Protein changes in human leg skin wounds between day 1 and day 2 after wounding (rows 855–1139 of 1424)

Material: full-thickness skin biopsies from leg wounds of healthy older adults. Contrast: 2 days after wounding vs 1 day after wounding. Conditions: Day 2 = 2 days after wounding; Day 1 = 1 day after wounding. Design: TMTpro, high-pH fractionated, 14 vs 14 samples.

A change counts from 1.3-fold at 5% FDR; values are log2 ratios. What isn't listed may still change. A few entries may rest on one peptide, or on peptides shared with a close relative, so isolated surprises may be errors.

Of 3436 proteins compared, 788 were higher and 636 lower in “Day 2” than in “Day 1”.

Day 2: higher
gene name	accession	name	log2 ratio	q
BSG	P35613	Basigin	+0.6	7e-07
CIZ1	Q9ULV3	Cip1-interacting zinc finger protein	+0.6	0.01
SPTBN2	O15020	Spectrin beta chain, non-erythrocytic 2	+0.6	9e-07
SHOC2	Q9UQ13	Leucine-rich repeat protein SHOC-2	+0.6	0.001
EIF1	P41567	Eukaryotic translation initiation factor 1	+0.6	0.02
LAMA4	Q16363	Laminin subunit alpha-4	+0.6	4e-05
CYB5A	P00167	Cytochrome b5	+0.6	0.005
KRT2	P35908	Keratin, type II cytoskeletal 2 epidermal	+0.6	0.01
TFRC	P02786	Transferrin receptor protein 1	+0.6	1e-06
RFC5	P40937	Replication factor C subunit 5	+0.6	0.005
JUNB	P17275	Transcription factor JunB	+0.6	5e-05
BZW1	Q7L1Q6	eIF5-mimic protein 2	+0.6	7e-06
MOCS2	O96007	Molybdopterin synthase catalytic subunit	+0.6	0.0001
POLR2B	P30876	DNA-directed RNA polymerase II subunit RPB2	+0.6	0.001
C3	P01024	Complement C3	+0.6	1e-05
SF3B4	Q15427	Splicing factor 3B subunit 4	+0.6	0.0009
ACSL4	O60488	Long-chain-fatty-acid--CoA ligase 4	+0.6	2e-05
MACF1	Q9UPN3	Microtubule-actin cross-linking factor 1, isoforms 1/2/3/4/5	+0.6	3e-10
ZPR1	O75312	Zinc finger protein ZPR1	+0.6	0.0001
NOP2	P46087	28S rRNA (cytosine(4447)-C(5))-methyltransferase	+0.6	0.001
ACAP2	Q15057	Arf-GAP with coiled-coil, ANK repeat and PH domain-containing protein 2	+0.6	2e-05
PLCG2	P16885	1-phosphatidylinositol 4,5-bisphosphate phosphodiesterase gamma-2	+0.6	0.0006
EGFR	P00533	Epidermal growth factor receptor	+0.6	3e-06
FKBP11	Q9NYL4	Peptidyl-prolyl cis-trans isomerase FKBP11	+0.6	0.0001
LGALS9	O00182	Galectin-9	+0.6	5e-06
VTA1	Q9NP79	Vacuolar protein sorting-associated protein VTA1 homolog	+0.6	0.0005
SEC24C	P53992	Protein transport protein Sec24C	+0.6	8e-07
DHRS7	Q9Y394	Dehydrogenase/reductase SDR family member 7	+0.6	1e-07
IARS1	P41252	Isoleucine--tRNA ligase, cytoplasmic	+0.6	6e-06
EIF4G2	P78344	Eukaryotic translation initiation factor 4 gamma 2	+0.6	1e-05
SYNGR2	O43760	Synaptogyrin-2	+0.6	4e-07
STT3A	P46977	Dolichyl-diphosphooligosaccharide--protein glycosyltransferase subunit STT3A	+0.6	7e-06
RAB1B	Q9H0U4	Ras-related protein Rab-1B	+0.6	1e-08
CPT2	P23786	Carnitine O-palmitoyltransferase 2, mitochondrial	+0.6	4e-06
IGHM	P01871	Immunoglobulin heavy constant mu	+0.6	0.01
RAP2B	P61225	Ras-related protein Rap-2b	+0.6	3e-08
IRF2BP2	Q7Z5L9	Interferon regulatory factor 2-binding protein 2	+0.6	0.003
LRRC15	Q8TF66	Leucine-rich repeat-containing protein 15	+0.6	0.01
TPP2	P29144	Tripeptidyl-peptidase 2	+0.6	2e-05
IPO4	Q8TEX9	Importin-4	+0.6	4e-05
CPNE1	Q99829	Copine-1	+0.6	0.001
EMILIN1	Q9Y6C2	EMILIN-1	+0.6	2e-05
EFR3A	Q14156	Protein EFR3 homolog A	+0.6	0.002
AGPS	O00116	Alkyldihydroxyacetonephosphate synthase, peroxisomal	+0.6	0.002
APIP	Q96GX9	Methylthioribulose-1-phosphate dehydratase	+0.6	0.0001
ATP6V0D1	P61421	V-type proton ATPase subunit d 1	+0.6	0.0005
GYG2	O15488	Glycogenin-2	+0.6	0.03
LRPPRC	P42704	Leucine-rich PPR motif-containing protein, mitochondrial	+0.6	1e-06
PSMF1	Q92530	Proteasome inhibitor PI31 subunit	+0.6	0.008
PRPS1	P60891	Ribose-phosphate pyrophosphokinase 1	+0.6	4e-05
FAM114A2	Q9NRY5	Protein FAM114A2	+0.6	5e-06
DYNC1H1	Q14204	Cytoplasmic dynein 1 heavy chain 1	+0.6	6e-09
ARPC1B	O15143	Actin-related protein 2/3 complex subunit 1B	+0.6	0.0001
DNAJC13	O75165	DnaJ homolog subfamily C member 13	+0.6	3e-05
RAB24	Q969Q5	Ras-related protein Rab-24	+0.6	0.001
RAB4A	P20338	Ras-related protein Rab-4A	+0.6	0.0009
SCCPDH	Q8NBX0	Saccharopine dehydrogenase-like oxidoreductase	+0.6	0.0004
GPD1	P21695	Glycerol-3-phosphate dehydrogenase [NAD(+)], cytoplasmic	+0.6	0.008
NUP37	Q8NFH4	Nucleoporin Nup37	+0.6	0.002
LAMP1	P11279	Lysosome-associated membrane glycoprotein 1	+0.6	0.004
TANGO2	Q6ICL3	Transport and Golgi organization protein 2 homolog	+0.6	0.0003
U2SURP	O15042	U2 snRNP-associated SURP motif-containing protein	+0.6	0.0007
GBP1	P32455	Guanylate-binding protein 1	+0.6	2e-06
DIAPH1	O60610	Protein diaphanous homolog 1	+0.6	4e-05
TGFB1	P01137	Transforming growth factor beta-1 proprotein	+0.6	0.03
GYPC	P04921	Glycophorin-C	+0.6	0.006
IGHV3-23	P01764	Immunoglobulin heavy variable 3-23	+0.6	0.01
MRPL19	P49406	Large ribosomal subunit protein bL19m	+0.6	0.002
FAM162A	Q96A26	Protein FAM162A	+0.6	0.0002
OTULIN	Q96BN8	Ubiquitin thioesterase otulin	+0.6	0.001
C4B	P0C0L5	Complement C4-B	+0.6	0.0001
F11	P03951	Coagulation factor XI	+0.6	0.004
ATL3	Q6DD88	Atlastin-3	+0.6	2e-06
CYP27C1	Q4G0S4	Cytochrome P450 27C1	+0.6	0.04
CUL4A	Q13619	Cullin-4A	+0.6	3e-05
ACTN1	P12814	Alpha-actinin-1	+0.5	0.0001
RRAS	P10301	Ras-related protein R-Ras	+0.5	0.005
C5	P01031	Complement C5	+0.5	2e-06
SDC1	P18827	Syndecan-1	+0.5	0.02
ARL6IP1	Q15041	ADP-ribosylation factor-like protein 6-interacting protein 1	+0.5	0.0004
ERAP1	Q9NZ08	Endoplasmic reticulum aminopeptidase 1	+0.5	8e-06
DNAJC3	Q13217	DnaJ homolog subfamily C member 3	+0.5	5e-06
COX7B	P24311	Cytochrome c oxidase subunit 7B, mitochondrial	+0.5	0.02
NNT	Q13423	NAD(P) transhydrogenase, mitochondrial	+0.5	0.001
ACSL3	O95573	Fatty acid CoA ligase Acsl3	+0.5	8e-06
PPM1A	P35813	Protein phosphatase 1A	+0.5	0.002
OVCA2	Q8WZ82	Esterase OVCA2	+0.5	0.003
PTK6	Q13882	Protein-tyrosine kinase 6	+0.5	0.0007
GET4	Q7L5D6	Golgi to ER traffic protein 4 homolog	+0.5	0.0004
SRPRB	Q9Y5M8	Signal recognition particle receptor subunit beta	+0.5	1e-06
MAP2K2	P36507	Dual specificity mitogen-activated protein kinase kinase 2	+0.5	6e-05
CSNK2A1	P68400	Casein kinase II subunit alpha	+0.5	0.0001
MAGED2	Q9UNF1	Melanoma-associated antigen D2	+0.5	0.02
CORO7	P57737	Coronin-7	+0.5	8e-05
HLA-C	P10321	HLA class I histocompatibility antigen, C alpha chain	+0.5	2e-05
INTS3	Q68E01	Integrator complex subunit 3	+0.5	0.004
DDX18	Q9NVP1	ATP-dependent RNA helicase DDX18	+0.5	0.02
HDAC1	Q13547	Histone deacetylase 1	+0.5	0.001
PTGIS	Q16647	Prostacyclin synthase	+0.5	2e-05
DIAPH2	O60879	Protein diaphanous homolog 2	+0.5	0.006
CACNA2D1	P54289	Voltage-dependent calcium channel subunit alpha-2/delta-1	+0.5	0.0002
CRTAP	O75718	Cartilage-associated protein	+0.5	0.006
PRKAR2B	P31323	cAMP-dependent protein kinase type II-beta regulatory subunit	+0.5	0.008
FCN3	O75636	Ficolin-3	+0.5	1e-05
SNX8	Q9Y5X2	Sorting nexin-8	+0.5	0.001
EFHD2	Q96C19	EF-hand domain-containing protein D2	+0.5	0.003
SUPT6H	Q7KZ85	Transcription elongation factor SPT6	+0.5	0.005
HPR	P00739	Haptoglobin-related protein	+0.5	0.02
EFTUD2	Q15029	116 kDa U5 small nuclear ribonucleoprotein component	+0.5	5e-06
PSMD6	Q15008	26S proteasome non-ATPase regulatory subunit 6	+0.5	5e-07
HMOX2	P30519	Heme oxygenase 2	+0.5	0.008
TRAPPC4	Q9Y296	Trafficking protein particle complex subunit 4	+0.5	0.01
PCYOX1	Q9UHG3	Prenylcysteine oxidase 1	+0.5	0.002
DCUN1D1	Q96GG9	DCN1-like protein 1	+0.5	0.001
STOML2	Q9UJZ1	Stomatin-like protein 2, mitochondrial	+0.5	9e-05
MRPL49	Q13405	Large ribosomal subunit protein mL49	+0.5	0.05
PRKDC	P78527	DNA-dependent protein kinase catalytic subunit	+0.5	3e-09
MTCH2	Q9Y6C9	Mitochondrial carrier homolog 2	+0.5	0.001
CANX	P27824	Calnexin	+0.5	2e-05
OGA	O60502	Protein O-GlcNAcase	+0.5	0.005
DHX9	Q08211	ATP-dependent RNA helicase A	+0.5	2e-08
MOB1B	Q7L9L4	MOB kinase activator 1B	+0.5	0.0004
IGFALS	P35858	Insulin-like growth factor-binding protein complex acid labile subunit	+0.5	0.008
ILVBL	A1L0T0	2-hydroxyacyl-CoA lyase 2	+0.5	0.0002
COPS3	Q9UNS2	COP9 signalosome complex subunit 3	+0.5	3e-06
LMAN1	P49257	Protein ERGIC-53	+0.5	3e-05
CCAR1	Q8IX12	Cell division cycle and apoptosis regulator protein 1	+0.5	0.0003
CLSTN1	O94985	Calsyntenin-1	+0.5	0.008
GAPVD1	Q14C86	GTPase-activating protein and VPS9 domain-containing protein 1	+0.5	0.0002
RMDN3	Q96TC7	Regulator of microtubule dynamics protein 3	+0.5	0.002
RABGAP1	Q9Y3P9	Rab GTPase-activating protein 1	+0.5	0.002
TMED10	P49755	Transmembrane emp24 domain-containing protein 10	+0.5	3e-06
LMF2	Q9BU23	Lipase maturation factor 2	+0.5	4e-05
GCLC	P48506	Glutamate--cysteine ligase catalytic subunit	+0.5	0.001
UROD	P06132	Uroporphyrinogen decarboxylase	+0.5	6e-05
UAP1	Q16222	UDP-N-acetylhexosamine pyrophosphorylase	+0.5	8e-08
EMC1	Q8N766	ER membrane protein complex subunit 1	+0.5	0.007
CYFIP1	Q7L576	Cytoplasmic FMR1-interacting protein 1	+0.5	1e-07
DR1	Q01658	Protein Dr1	+0.5	0.01
UBA6	A0AVT1	Ubiquitin-like modifier-activating enzyme 6	+0.5	3e-05
SERPINB3	P29508	Serpin B3	+0.5	0.003
IGKV1D-39	P04432	Immunoglobulin kappa variable 1D-39	+0.5	0.001
POR	P16435	NADPH--cytochrome P450 reductase	+0.5	3e-07

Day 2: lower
gene	accession	protein name	log2 ratio	q
ALDH7A1	P49419	Alpha-aminoadipic semialdehyde dehydrogenase	-0.5	4e-06
TGFB1I1	O43294	Transforming growth factor beta-1-induced transcript 1 protein	-0.5	0.002
ASPN	Q9BXN1	Asporin	-0.5	0.02
CHI3L2	Q15782	Chitinase-3-like protein 2	-0.5	0.05
SPARCL1	Q14515	SPARC-like protein 1	-0.5	0.006
RPL34	P49207	Large ribosomal subunit protein eL34	-0.5	0.002
RPL23	P62829	Large ribosomal subunit protein uL14	-0.5	0.0003
OPTN	Q96CV9	Optineurin	-0.5	1e-05
ZC2HC1A	Q96GY0	Zinc finger C2HC domain-containing protein 1A	-0.5	0.02
RPL18A	Q02543	Large ribosomal subunit protein eL20	-0.5	0.002
TARDBP	Q13148	TAR DNA-binding protein 43	-0.5	5e-08
GSTP1	P09211	Glutathione S-transferase P	-0.5	0.0001
CBR1	P16152	Carbonyl reductase [NADPH] 1	-0.5	6e-07
PDCD5	O14737	Programmed cell death protein 5	-0.5	2e-06
PDLIM3	Q53GG5	PDZ and LIM domain protein 3	-0.5	0.0006
LIMA1	Q9UHB6	LIM domain and actin-binding protein 1	-0.5	2e-05
DUT	P33316	Deoxyuridine 5'-triphosphate nucleotidohydrolase, mitochondrial	-0.5	1e-07
GAA	P10253	Lysosomal alpha-glucosidase	-0.5	3e-06
DDAH1	O94760	N(G),N(G)-dimethylarginine dimethylaminohydrolase 1	-0.5	5e-05
SNAP29	O95721	Synaptosomal-associated protein 29	-0.5	0.0006
ATP5F1B	P06576	ATP synthase F(1) complex subunit beta, mitochondrial	-0.5	5e-05
PPIG	Q13427	Peptidyl-prolyl cis-trans isomerase G	-0.5	0.005
TAGLN2	P37802	Transgelin-2	-0.5	6e-05
PDLIM7	Q9NR12	PDZ and LIM domain protein 7	-0.5	8e-05
OXR1	Q8N573	Oxidation resistance protein 1	-0.5	1e-05
RPS21	P63220	Small ribosomal subunit protein eS21	-0.5	1e-05
ARHGEF7	Q14155	Rho guanine nucleotide exchange factor 7	-0.5	2e-06
TXNDC17	Q9BRA2	Thioredoxin domain-containing protein 17	-0.5	4e-05
PPP1R12C	Q9BZL4	Protein phosphatase 1 regulatory subunit 12C	-0.5	0.004
MYH11	P35749	Myosin-11	-0.5	0.03
NEBL	O76041	Nebulette	-0.5	0.02
ST13	P50502	Hsc70-interacting protein	-0.5	3e-07
CXCL12	P48061	Stromal cell-derived factor 1	-0.5	0.001
CDV3	Q9UKY7	Protein CDV3 homolog	-0.5	0.008
PPA2	Q9H2U2	Inorganic pyrophosphatase 2, mitochondrial	-0.5	6e-05
ADAMTSL4	Q6UY14	ADAMTS-like protein 4	-0.5	0.001
RPL18	Q07020	Large ribosomal subunit protein eL18	-0.5	0.002
NSUN2	Q08J23	RNA cytosine C(5)-methyltransferase NSUN2	-0.5	9e-05
RANBP3	Q9H6Z4	Ran-binding protein 3	-0.5	3e-05
SARG	Q9BW04	Specifically androgen-regulated gene protein	-0.5	0.0005
SYNM	O15061	Synemin	-0.5	0.01
FHL2	Q14192	Four and a half LIM domains protein 2	-0.5	1e-06
UFM1	P61960	Ubiquitin-fold modifier 1	-0.5	0.0008
SUPT16H	Q9Y5B9	FACT complex subunit SPT16	-0.5	0.003
IDH1	O75874	Isocitrate dehydrogenase [NADP] cytoplasmic	-0.5	0.0003
POLR2I	P36954	DNA-directed RNA polymerase II subunit RPB9	-0.5	5e-06
PDIA3	P30101	Protein disulfide-isomerase A3	-0.5	1e-05
IL18	Q14116	Interleukin-18	-0.5	0.0003
PRDX5	P30044	Peroxiredoxin-5, mitochondrial	-0.5	0.0002
CNPY2	Q9Y2B0	Protein canopy homolog 2	-0.5	5e-05
TRIM29	Q14134	Tripartite motif-containing protein 29	-0.5	0.0002
CBX5	P45973	Chromobox protein homolog 5	-0.5	8e-07
TGFBI	Q15582	Transforming growth factor-beta-induced protein ig-h3	-0.5	3e-05
HSPA1B	P0DMV9	Heat shock 70 kDa protein 1B	-0.5	3e-05
SFRP1	Q8N474	Secreted frizzled-related protein 1	-0.5	0.004
H1-4	P10412	Histone H1.4	-0.5	0.02
CST3	P01034	Cystatin-C	-0.5	5e-06
ADH5	P11766	Alcohol dehydrogenase class-3	-0.5	0.0005
CKMT1A	P12532	Creatine kinase U-type, mitochondrial	-0.5	0.001
ANXA8L1	Q5VT79	Annexin A8-like protein 1	-0.5	0.003
SCOC	Q9UIL1	Short coiled-coil protein	-0.5	0.002
ENAH	Q8N8S7	Protein enabled homolog	-0.5	0.0003
PUM1	Q14671	Pumilio homolog 1	-0.5	0.01
LZTFL1	Q9NQ48	Leucine zipper transcription factor-like protein 1	-0.5	0.002
BDH2	Q9BUT1	Dehydrogenase/reductase SDR family member 6	-0.5	0.0001
ATOX1	O00244	Copper transport protein ATOX1	-0.5	0.0001
BAG2	O95816	BAG family molecular chaperone regulator 2	-0.5	0.002
FSCN1	Q16658	Fascin	-0.5	2e-06
RUFY2	Q8WXA3	RUN and FYVE domain-containing protein 2	-0.5	0.01
PSMD4	P55036	26S proteasome non-ATPase regulatory subunit 4	-0.5	0.0003
LUZP1	Q86V48	Leucine zipper protein 1	-0.5	0.008
NDUFS8	O00217	NADH dehydrogenase [ubiquinone] iron-sulfur protein 8, mitochondrial	-0.5	0.03
IGLV3-19	P01714	Immunoglobulin lambda variable 3-19	-0.5	0.04
NDUFS6	O75380	NADH dehydrogenase [ubiquinone] iron-sulfur protein 6, mitochondrial	-0.5	0.0007
RPA2	P15927	Replication protein A 32 kDa subunit	-0.5	0.0001
TSNAX	Q99598	Translin-associated protein X	-0.5	3e-06
IGKV3-7	A0A075B6H7	Probable non-functional immunoglobulin kappa variable 3-7	-0.5	0.001
KRT18	P05783	Keratin, type I cytoskeletal 18	-0.5	0.03
ZC3H15	Q8WU90	Zinc finger CCCH domain-containing protein 15	-0.5	0.01
IAH1	Q2TAA2	Isoamyl acetate-hydrolyzing esterase 1 homolog	-0.5	0.0007
DAG1	Q14118	Dystroglycan 1	-0.5	0.003
CLIC2	O15247	Chloride intracellular channel protein 2	-0.5	3e-05
SERPINA12	Q8IW75	Serpin A12	-0.5	0.002
COL17A1	Q9UMD9	Collagen alpha-1(XVII) chain	-0.5	0.002
YBX1	P67809	Y-box-binding protein 1	-0.5	0.0001
MYBPC2	Q14324	Myosin-binding protein C, fast-type	-0.5	0.0005
SAFB	Q15424	Scaffold attachment factor B1	-0.5	4e-05
SH3GLB1	Q9Y371	Endophilin-B1	-0.5	2e-05
MDH2	P40926	Malate dehydrogenase, mitochondrial	-0.5	2e-05
RPL13A	P40429	Large ribosomal subunit protein uL13	-0.5	0.004
VBP1	P61758	Prefoldin subunit 3	-0.5	0.0002
PABPN1	Q86U42	Polyadenylate-binding protein 2	-0.5	0.0003
PRNP	P04156	Major prion protein	-0.5	0.01
SH3BGRL3	Q9H299	SH3 domain-binding glutamic acid-rich-like protein 3	-0.5	0.009
LAP3	P28838	Cytosol aminopeptidase	-0.5	9e-08
PLS3	P13797	Plastin-3	-0.5	0.0002
MAP1S	Q66K74	Microtubule-associated protein 1S	-0.5	0.001
SERPINA3	P01011	Alpha-1-antichymotrypsin	-0.4	0.02
PODN	Q7Z5L7	Podocan	-0.4	0.009
FBLN1	P23142	Fibulin-1	-0.4	5e-06
CLIC3	O95833	Chloride intracellular channel protein 3	-0.4	0.0002
LOXL1	Q08397	Lysyl oxidase homolog 1	-0.4	0.009
SRSF3	P84103	Serine/arginine-rich splicing factor 3	-0.4	6e-05
ATP5PO	P48047	ATP synthase peripheral stalk subunit OSCP, mitochondrial	-0.4	0.0001
NQO2	P16083	Ribosyldihydronicotinamide dehydrogenase [quinone]	-0.4	0.01
EPHX2	P34913	Bifunctional epoxide hydrolase 2	-0.4	0.003
COX6A1	P12074	Cytochrome c oxidase subunit 6A1, mitochondrial	-0.4	0.01
RPLP1	P05386	Large ribosomal subunit protein P1	-0.4	0.005
CTSH	P09668	Pro-cathepsin H	-0.4	0.02
PGAM1	P18669	Phosphoglycerate mutase 1	-0.4	0.0002
PHF5A	Q7RTV0	PHD finger-like domain-containing protein 5A	-0.4	0.01
ARHGAP1	Q07960	Rho GTPase-activating protein 1	-0.4	3e-07
IL36G	Q9NZH8	Interleukin-36 gamma	-0.4	0.008
TSTD1	Q8NFU3	Thiosulfate:glutathione sulfurtransferase	-0.4	0.02
TAF15	Q92804	TATA-binding protein-associated factor 2N	-0.4	0.0003
UBAP2L	Q14157	Ubiquitin-associated protein 2-like	-0.4	7e-06
TIMM10B	Q9Y5J6	Mitochondrial import inner membrane translocase subunit Tim10 B	-0.4	0.01
PLCB3	Q01970	1-phosphatidylinositol 4,5-bisphosphate phosphodiesterase beta-3	-0.4	0.006
STARD5	Q9NSY2	StAR-related lipid transfer protein 5	-0.4	0.0006
COL7A1	Q02388	Collagen alpha-1(VII) chain	-0.4	0.007
IGKV3-11	P04433	Immunoglobulin kappa variable 3-11	-0.4	0.03
ISLR	O14498	Immunoglobulin superfamily containing leucine-rich repeat protein	-0.4	0.002
SF3B2	Q13435	Splicing factor 3B subunit 2	-0.4	3e-06
PGM3	O95394	Phosphoacetylglucosamine mutase	-0.4	0.0002
ADIRF	Q15847	Adipogenesis regulatory factor	-0.4	0.009
TMPO	P42167	Lamina-associated polypeptide 2, isoforms beta/gamma	-0.4	0.0001
TSC22D1	Q15714	TSC22 domain family protein 1	-0.4	0.008
AZGP1	P25311	Zinc-alpha-2-glycoprotein	-0.4	0.03
ELOB	Q15370	Elongin-B	-0.4	0.009
RPS3A	P61247	Small ribosomal subunit protein eS1	-0.4	0.0001
TXNDC5	Q8NBS9	Thioredoxin domain-containing protein 5	-0.4	0.0009
FKBP3	Q00688	Peptidyl-prolyl cis-trans isomerase FKBP3	-0.4	0.003
HPX	P02790	Hemopexin	-0.4	0.0005
SH3BGRL	O75368	Adapter SH3BGRL	-0.4	7e-05
TPT1	P13693	Translationally-controlled tumor protein	-0.4	0.0007
DAB2	P98082	Disabled homolog 2	-0.4	0.02
EDF1	O60869	Endothelial differentiation-related factor 1	-0.4	0.003
NMT1	P30419	Glycylpeptide N-tetradecanoyltransferase 1	-0.4	0.002
KGD4	P82909	Alpha-ketoglutarate dehydrogenase component 4	-0.4	0.006
KLK7	P49862	Kallikrein-7	-0.4	0.005
ESD	P10768	S-formylglutathione hydrolase	-0.4	0.0002
PCBD1	P61457	Pterin-4-alpha-carbinolamine dehydratase	-0.4	0.0009